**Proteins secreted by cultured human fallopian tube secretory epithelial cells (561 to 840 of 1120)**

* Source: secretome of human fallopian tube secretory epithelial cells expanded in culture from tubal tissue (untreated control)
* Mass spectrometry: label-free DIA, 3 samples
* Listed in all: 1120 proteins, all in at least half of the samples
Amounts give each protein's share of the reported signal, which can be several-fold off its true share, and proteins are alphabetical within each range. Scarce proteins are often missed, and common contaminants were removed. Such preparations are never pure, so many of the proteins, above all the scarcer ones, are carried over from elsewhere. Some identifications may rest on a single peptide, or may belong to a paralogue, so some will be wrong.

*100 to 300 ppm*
symbol	name	known location
ACADVL	Very long-chain specific acyl-CoA dehydrogenase, mitochondrial	mitochondrion
ADAM10	Disintegrin and metalloproteinase domain-containing protein 10	cell membrane and Golgi
ANPEP	Aminopeptidase N	cell membrane
ANXA11	Annexin A11	cytoplasm and melanosome
AP2B1	AP-2 complex subunit beta	cell membrane and membrane
APEX1	DNA repair nuclease/redox regulator APEX1	nucleus and nucleolus
ARCN1	Coatomer subunit delta	cytoplasm and Golgi
ASS1	Argininosuccinate synthase	cytoplasm and cytosol
C4B/C4A	Complement C4-B	secreted and synapse
CCT5	T-complex protein 1 subunit epsilon	cytoplasm and cytoskeleton
CD9	CD9 antigen	cell membrane and membrane
CDV3	Protein CDV3 homolog	cytoplasm
CKAP4	Cytoskeleton-associated protein 4	endoplasmic reticulum and cell membrane
CLTB	Clathrin light chain B	cytoplasmic vesicle membrane and membrane
CMPK1	UMP-CMP kinase	nucleus and cytoplasm
CNN2	Calponin-2	
COL4A3	Collagen alpha-3(IV) chain	secreted and extracellular space
COPB1	Coatomer subunit beta	cytoplasm and Golgi
COPG2/COPG1	Coatomer subunit gamma-2	cytoplasm and cytosol
COPZ1	Coatomer subunit zeta-1	cytoplasm and Golgi
CRIM1	Cysteine-rich motor neuron 1 protein	secreted and cell membrane
CSTB	Cystatin-B	cytoplasm and nucleus
CTHRC1	Collagen triple helix repeat-containing protein 1	secreted and extracellular space
CTNNA1	Catenin alpha-1	cytoplasm and cytoskeleton
CTNND1	Catenin delta-1	cell junction and adherens junction
CTSC	Dipeptidyl peptidase 1	lysosome
CTTN	Src substrate cortactin	cytoplasm and cytoskeleton
DARS1	Aspartate--tRNA ligase, cytoplasmic	cytoplasm and cytosol
DBN1	Drebrin	cytoplasm and cell projection
DLD	Dihydrolipoyl dehydrogenase, mitochondrial	mitochondrion and nucleus
DPP4	Dipeptidyl peptidase 4	secreted and cell membrane
EHD1/EHD3	EH domain-containing protein 1	recycling endosome membrane and early endosome membrane
EIF2S1	Eukaryotic translation initiation factor 2 subunit 1	cytoplasm and stress granule
ELOB	Elongin-B	nucleus
EMILIN1	EMILIN-1	secreted and extracellular space
F11R	Junctional adhesion molecule A	cell junction and tight junction
FABP5	Fatty acid-binding protein 5	cytoplasm and nucleus
FASN	Fatty acid synthase	cytoplasm and melanosome
GDI1	Rab GDP dissociation inhibitor alpha	cytoplasm and Golgi
GGH	Gamma-glutamyl hydrolase	secreted and extracellular space
GLO1	Lactoylglutathione lyase	
GLRX3	Glutaredoxin-3	cytoplasm and cytosol
GLS	Glutaminase kidney isoform, mitochondrial	mitochondrion and cytoplasm
GOLM1	Golgi membrane protein 1	Golgi
GPX1	Glutathione peroxidase 1	cytoplasm and mitochondrion
GYG1	Glycogenin-1	cytoplasm and nucleus
H1-2/H1-3/H1-4	Histone H1.2	nucleus and chromosome
HARS1/HARS2	Histidine--tRNA ligase, cytoplasmic	cytoplasm
HEBP2	Heme-binding protein 2	cytoplasm and mitochondrion
HLA-G	HLA class I histocompatibility antigen, alpha chain G	cell membrane and endoplasmic reticulum
HNRNPA3	Heterogeneous nuclear ribonucleoprotein A3	nucleus
HNRNPDL	Heterogeneous nuclear ribonucleoprotein D-like	nucleus and cytoplasm
HNRNPU	Heterogeneous nuclear ribonucleoprotein U	nucleus and chromosome
HSPH1	Heat shock protein 105 kDa	cytoplasm
ITGA5	Integrin alpha-5	cell membrane and cell junction
L1CAM	Neural cell adhesion molecule L1	cell membrane and cell projection
L3MBTL4	Lethal(3)malignant brain tumor-like protein 4	nucleus
LCP1	Plastin-2	cytoplasm and cytoskeleton
LGALS3	Galectin-3	cytoplasm and nucleus
MACROH2A1	Core histone macro-H2A.1	nucleus and chromosome
MYL3/MYL1	Myosin light chain 3	
MYL9	Myosin regulatory light polypeptide 9	cytoplasm and cytoskeleton
NAP1L4	Nucleosome assembly protein 1-like 4	nucleus and cytoplasm
NCEH1	Neutral cholesterol ester hydrolase 1	cell membrane and microsome
NEDD8	Ubiquitin-like protein NEDD8	nucleus
NUDC	Nuclear migration protein nudC	cytoplasm and cytoskeleton
OTUB1	Ubiquitin thioesterase OTUB1	cytoplasm
PCBP2/PCBP3	Poly(rC)-binding protein 2	nucleus and cytoplasm
PDCD6IP	Programmed cell death 6-interacting protein	cytoplasm and cytosol
PFDN1	Prefoldin subunit 1	
PFN3	Profilin-3	cytoplasm and cytoskeleton
PGLS	6-phosphogluconolactonase	cytoplasm
PGM2	Phosphopentomutase	cytoplasm and cytosol
PHB1	Prohibitin 1	mitochondrion and nucleus
PI3	Elafin	secreted
PLIN3	Perilipin-3	lipid droplet and endosome membrane
PLP2	Proteolipid protein 2	membrane
PPA1	Inorganic pyrophosphatase	cytoplasm
PRDX3	Thioredoxin-dependent peroxide reductase, mitochondrial	mitochondrion and cytoplasm
PSMA1	Proteasome subunit alpha type-1	cytoplasm and nucleus
PSMB2	Proteasome subunit beta type-2	cytoplasm and nucleus
PSMC3	26S proteasome regulatory subunit 6A	cytoplasm and nucleus
PSME2	Proteasome activator complex subunit 2	
PTGES3	Prostaglandin E synthase 3	cytoplasm
PTK7	Inactive tyrosine-protein kinase 7	membrane and cell junction
PVR	Poliovirus receptor	cell membrane and secreted
RALB/RALA	Ras-related protein Ral-B	cell membrane and midbody
RBMXL1/RBMX	RNA binding motif protein, X-linked-like-1	nucleus
RBP1	Retinol-binding protein 1	cytoplasm and lipid droplet
RCN3	Reticulocalbin-3	endoplasmic reticulum
REEP5	Receptor expression-enhancing protein 5	endoplasmic reticulum and sarcoplasmic reticulum membrane
RPL10/RPL10L	Large ribosomal subunit protein uL16	cytoplasm
RPL26/RPL26L1	Large ribosomal subunit protein uL24	cytoplasm
RPL34	Large ribosomal subunit protein eL34	cytoplasm and cytosol
RPL35	Large ribosomal subunit protein uL29	cytoplasm
RPL35A	Large ribosomal subunit protein eL33	cytoplasm
RPS11	Small ribosomal subunit protein uS17	cytoplasm and nucleus
RPS13	Small ribosomal subunit protein uS15	cytoplasm and nucleus
RPS5	Small ribosomal subunit protein uS7	cytoplasm and nucleus
RSU1	Ras suppressor protein 1	
RTN3	Reticulon-3	endoplasmic reticulum and Golgi
RUVBL2	RuvB-like 2	nucleus and nucleoplasm
SAA4	Serum amyloid A-4 protein	secreted
SEPTIN2	Septin-2	cytoplasm and cytoskeleton
SEPTIN7/SEPTIN14	Septin-7	cytoplasm and chromosome
SEPTIN8/SEPTIN11/SEPTIN6	Septin-8	cytoplasm and cytoskeleton
SERPINF1	Pigment epithelium-derived factor	secreted and melanosome
SET/SETSIP	Protein SET	cytoplasm and cytosol
SFN	14-3-3 protein sigma	cytoplasm and nucleus
SLC1A5	Neutral amino acid transporter B(0)	cell membrane and melanosome
SLC25A11	Mitochondrial 2-oxoglutarate/malate carrier protein	mitochondrion
SLC3A2	Amino acid transporter heavy chain SLC3A2	apical cell membrane and cell membrane
SPON2	Spondin-2	secreted and extracellular space
SRM	Spermidine synthase	
SRSF6	Serine/arginine-rich splicing factor 6	nucleus
STIM1	Stromal interaction molecule 1	cell membrane and endoplasmic reticulum
SYNGR2	Synaptogyrin-2	cytoplasmic vesicle membrane and cytoplasmic vesicle
TARS1/TARS3	Threonine--tRNA ligase 1, cytoplasmic	cytoplasm
TBCA	Tubulin-specific chaperone A	cytoplasm and cytoskeleton
TFRC	Transferrin receptor protein 1	cell membrane and melanosome
THY1	Thy-1 membrane glycoprotein	cell membrane
TPT1	Translationally-controlled tumor protein	cytoplasm
TUFM	Elongation factor Tu, mitochondrial	mitochondrion
TXNDC5	Thioredoxin domain-containing protein 5	endoplasmic reticulum
UAP1	UDP-N-acetylhexosamine pyrophosphorylase	cytoplasm and cytosol
UBE2D2/UBE2D3	Ubiquitin-conjugating enzyme E2 D2	
UBE2L3/UBE2L5	Ubiquitin-conjugating enzyme E2 L3	nucleus and cytoplasm
UGDH	UDP-glucose 6-dehydrogenase	
VAPA	Vesicle-associated membrane protein-associated protein A	endoplasmic reticulum and cell membrane
YWHAH	14-3-3 protein eta	

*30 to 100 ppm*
symbol	protein	known location
ABRACL	Costars family protein ABRACL	
ACP1	Low molecular weight phosphotyrosine protein phosphatase	cytoplasm
ADAM19	Disintegrin and metalloproteinase domain-containing protein 19	membrane
ADM	Pro-adrenomedullin	secreted
ANP32B	Acidic leucine-rich nuclear phosphoprotein 32 family member B	nucleus and cytoplasm
APEH	Acylamino-acid-releasing enzyme	cytoplasm
APOE	Apolipoprotein E	secreted and extracellular space
APOL2	Apolipoprotein L2	cytoplasm
AREG	Amphiregulin	membrane
ARG1	Arginase-1	cytoplasm and cytoplasmic granule
ARHGAP1	Rho GTPase-activating protein 1	cytoplasm
ARPC5L	Actin-related protein 2/3 complex subunit 5-like protein	cytoplasm and cytoskeleton
ATP5F1C	ATP synthase F(1) complex subunit gamma, mitochondrial	mitochondrion
ATP5PO	ATP synthase peripheral stalk subunit OSCP, mitochondrial	mitochondrion
ATP6AP2	Renin receptor	endoplasmic reticulum and lysosome
BANF1	Barrier-to-autointegration factor	nucleus and chromosome
BCAP31	B-cell receptor-associated protein 31	endoplasmic reticulum
BOLA2	BolA-like protein 2	cytoplasm and nucleus
C1QTNF1	Complement C1q tumor necrosis factor-related protein 1	secreted
CA2	Carbonic anhydrase 2	cytoplasm and cell membrane
CAND1	Cullin-associated NEDD8-dissociated protein 1	cytoplasm and nucleus
CAPG	Macrophage-capping protein	nucleus and cytoplasm
CAPN1	Calpain-1 catalytic subunit	cytoplasm and cell membrane
CAPNS1	Calpain small subunit 1	cytoplasm and cell membrane
CAST	Calpastatin	
CCDC80	Coiled-coil domain-containing protein 80	secreted and extracellular space
CCL20	C-C motif chemokine 20	secreted
CCT7	T-complex protein 1 subunit eta	cytoplasm
CD40	Tumor necrosis factor receptor superfamily member 5	cell membrane and secreted
CD63	CD63 antigen	cell membrane and lysosome
CDC42	Cell division control protein 42 homolog	cell membrane and cytoplasm
CDCP1	CUB domain-containing protein 1	cell membrane and secreted
CLDN1	Claudin-1	cell junction and tight junction
CNBP	CCHC-type zinc finger nucleic acid binding protein	nucleus and cytoplasm
CORO1B	Coronin-1B	cytoplasm and cytoskeleton
CRK	Adapter molecule crk	cytoplasm and cell membrane
CTSL	Procathepsin L	lysosome and apical cell membrane
CTSZ	Cathepsin Z	lysosome
CUTA	Protein CutA	
CYB5R3	NADH-cytochrome b5 reductase 3	endoplasmic reticulum and mitochondrion
DAD1	Dolichyl-diphosphooligosaccharide--protein glycosyltransferase subunit DAD1	endoplasmic reticulum
DBI	Acyl-CoA-binding protein	endoplasmic reticulum and Golgi
DDT/DDTL	D-dopachrome decarboxylase	cytoplasm
DDX1	ATP-dependent RNA helicase DDX1	nucleus and cytoplasm
DENR	Density-regulated protein	cytoplasm
DPYSL3	Dihydropyrimidinase-related protein 3	cytoplasm and cell projection
DTYMK	Thymidylate kinase	
DYNC1H1	Cytoplasmic dynein 1 heavy chain 1	cytoplasm and cytoskeleton
EFHD2	EF-hand domain-containing protein D2	membrane raft
EIF3B	Eukaryotic translation initiation factor 3 subunit B	cytoplasm and stress granule
EIF3C/EIF3CL	Eukaryotic translation initiation factor 3 subunit C	cytoplasm
ENO2	Gamma-enolase	cytoplasm and cell membrane
ENO3	Beta-enolase	cytoplasm
EPCAM	Epithelial cell adhesion molecule	lateral cell membrane and cell junction
EPPK1	Epiplakin	cytoplasm and cytoskeleton
ESYT1	Extended synaptotagmin-1	endoplasmic reticulum and cell membrane
FBL	rRNA 2'-O-methyltransferase fibrillarin	nucleus and nucleolus
FHL2	Four and a half LIM domains protein 2	cytoplasm and nucleus
FKBP3	Peptidyl-prolyl cis-trans isomerase FKBP3	nucleus
FKBP4	Peptidyl-prolyl cis-trans isomerase FKBP4	cytoplasm and cytosol
FUS	RNA-binding protein FUS	nucleus
G3BP2	Ras GTPase-activating protein-binding protein 2	cytoplasm and stress granule
GFPT1	Glutamine--fructose-6-phosphate aminotransferase [isomerizing] 1	
GLOD4	Glyoxalase domain-containing protein 4	mitochondrion
GLRX	Glutaredoxin-1	cytoplasm
GNA11	Guanine nucleotide-binding protein subunit alpha-11	cell membrane and cytoplasm
GNAI3	Guanine nucleotide-binding protein G(i) subunit alpha-3	cytoplasm and cell membrane
GPRC5A	Retinoic acid-induced protein 3	cell membrane and cytoplasmic vesicle membrane
HGF	Hepatocyte growth factor	
HINT1	Adenosine 5'-monophosphoramidase HINT1	cytoplasm and nucleus
HM13	Signal peptide peptidase	endoplasmic reticulum and membrane
HMGB2/HMGB1	High mobility group protein B2	nucleus and chromosome
HSD17B10	3-hydroxyacyl-CoA dehydrogenase type-2	mitochondrion
IDH2	Isocitrate dehydrogenase [NADP], mitochondrial	mitochondrion
ILF2	Interleukin enhancer-binding factor 2	nucleus and nucleolus
IMPDH2	Inosine-5'-monophosphate dehydrogenase 2	cytoplasm and nucleus
ISG15	Ubiquitin-like protein ISG15	cytoplasm and secreted
ITGA6	Integrin alpha-6	cell membrane
ITGB6	Integrin beta-6	cell membrane and cell junction
KIF5B	Kinesin-1 heavy chain	cytoplasm and cytoskeleton
LAMA1	Laminin subunit alpha-1	secreted and extracellular space
LRP1	Prolow-density lipoprotein receptor-related protein 1	cell membrane and membrane
LSR	Lipolysis-stimulated lipoprotein receptor	cell membrane and cell junction
MMP14	Matrix metalloproteinase-14	cell membrane and melanosome
MUCL1	Mucin-like protein 1	secreted and membrane
MYO1B/MYO1A	Unconventional myosin-Ib	
MYO1C	Unconventional myosin-Ic	cytoplasm and nucleus
NAMPT	Nicotinamide phosphoribosyltransferase	nucleus and cytoplasm
NRP2	Neuropilin-2	membrane and secreted
OAF	Out at first protein homolog	
PAICS	Bifunctional phosphoribosylaminoimidazole carboxylase/phosphoribosylaminoimidazole succinocarboxamide synthetase	
PAM	Peptidyl-glycine alpha-amidating monooxygenase	cytoplasmic vesicle and secretory vesicle membrane
PAMR1	Inactive serine protease PAMR1	secreted
PARD3	Partitioning defective 3 homolog	cytoplasm and endomembrane system
PCBD1	Pterin-4-alpha-carbinolamine dehydratase	cytoplasm and nucleus
PCNA	Proliferating cell nuclear antigen	nucleus
PDAP1	28 kDa heat- and acid-stable phosphoprotein	
PDLIM1	PDZ and LIM domain protein 1	cytoplasm and cytoskeleton
PDLIM5	PDZ and LIM domain protein 5	postsynaptic density and presynapse
PLEKHA8	Pleckstrin homology domain-containing family A member 8	Golgi and membrane
PPP1CA	Serine/threonine-protein phosphatase PP1-alpha catalytic subunit	cytoplasm and nucleus
PPP2R1A	Serine/threonine-protein phosphatase 2A 65 kDa regulatory subunit A alpha isoform	cytoplasm and nucleus
PRMT1	Protein arginine N-methyltransferase 1	nucleus and nucleoplasm
PRNP	Major prion protein	cell membrane and Golgi
PROCR	Endothelial protein C receptor	membrane
PSMA6	Proteasome subunit alpha type-6	cytoplasm and nucleus
PSMB7	Proteasome subunit beta type-7	cytoplasm and nucleus
PSMD1	26S proteasome non-ATPase regulatory subunit 1	
PYGL/PYGM/PYGB	Glycogen phosphorylase, liver form	cytoplasm and cytosol
RAB10	Ras-related protein Rab-10	cytoplasmic vesicle membrane and Golgi
RAB2A/RAB2B	Ras-related protein Rab-2A	endoplasmic reticulum and melanosome
RAB6A/RAB6B	Ras-related protein Rab-6A	Golgi and cytoplasmic vesicle
RAD23B	UV excision repair protein RAD23 homolog B	nucleus and cytoplasm
RAET1G/ULBP2/RAET1L	UL-16 binding protein 5	cell membrane and endoplasmic reticulum
RANGAP1	Ran GTPase-activating protein 1	cytoplasm and nucleus
RARS1	Arginine--tRNA ligase, cytoplasmic	cytoplasm and cytosol
RPL18A	Large ribosomal subunit protein eL20	cytoplasm
RPL23A	Large ribosomal subunit protein uL23	cytoplasm and nucleus
RPS17	Small ribosomal subunit protein eS17	cytoplasm and nucleus
RPS23	Small ribosomal subunit protein uS12	cytoplasm and cytosol
RPS24	Small ribosomal subunit protein eS24	cytoplasm and nucleus
RRAS/RRAS2	Ras-related protein R-Ras	cell membrane
RUVBL1	RuvB-like 1	nucleus and nucleoplasm
SEC23A	Protein transport protein Sec23A	cytoplasmic vesicle and copii-coated vesicle membrane
SEC23IP	SEC23-interacting protein	cytoplasmic vesicle and copii-coated vesicle membrane
SEC61B	Protein transport protein Sec61 subunit beta	endoplasmic reticulum
SFPQ	Splicing factor, proline- and glutamine-rich	nucleus and cytoplasm
SLC16A3	Monocarboxylate transporter 4	cell membrane and basolateral cell membrane
SLPI	Antileukoproteinase	secreted
SPTAN1	Spectrin alpha chain, non-erythrocytic 1	cytoplasm and cytoskeleton
SPTBN4	Spectrin beta chain, non-erythrocytic 4	cytoplasm and cytoskeleton
SQOR	Sulfide:quinone oxidoreductase, mitochondrial	mitochondrion
SRSF1	Serine/arginine-rich splicing factor 1	cytoplasm and nucleus
SSR1	Translocon-associated protein subunit alpha	endoplasmic reticulum
ST14	Suppressor of tumorigenicity 14 protein	membrane
SUMO4/SUMO2/SUMO3	Small ubiquitin-related modifier 4	
TCOF1	Treacle protein	nucleus and nucleolus
TGFA	Protransforming growth factor alpha	secreted and extracellular space
TMEM109	Voltage-gated monoatomic cation channel TMEM109	nucleus and endoplasmic reticulum
TMEM132A	Transmembrane protein 132A	Golgi and endoplasmic reticulum
TNC	Tenascin	secreted and extracellular space
TNPO2/TNPO1	Transportin-2	cytoplasm and nucleus
TOMM22	Mitochondrial import receptor subunit TOM22 homolog	mitochondrion
TPD52L2	Tumor protein D54	
TRIM16	Tripartite motif-containing protein 16	cytoplasm
UBE2K	Ubiquitin-conjugating enzyme E2 K	cytoplasm
UGP2	UTP--glucose-1-phosphate uridylyltransferase	cytoplasm
VPS35	Vacuolar protein sorting-associated protein 35	cytoplasm and membrane
XRCC5	X-ray repair cross-complementing protein 5	nucleus and nucleolus
XRCC6	X-ray repair cross-complementing protein 6	nucleus and chromosome